AGAP006130 – Eukaryotic translation initiation factor 3 subunit L in Anopheles gambiae

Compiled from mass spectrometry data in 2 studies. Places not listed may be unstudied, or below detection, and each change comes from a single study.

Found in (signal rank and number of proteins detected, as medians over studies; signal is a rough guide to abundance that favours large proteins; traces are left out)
- Ag55 cells (Anopheles gambiae with Autographa californica multiple nucleopolyhedrovirus)  #380 of 1300 (1 study)
- salivary gland (Anopheles gambiae with Plasmodium berghei)  #730 of 3000 (1 study)
- salivary gland  #710 of 2600 (1 study)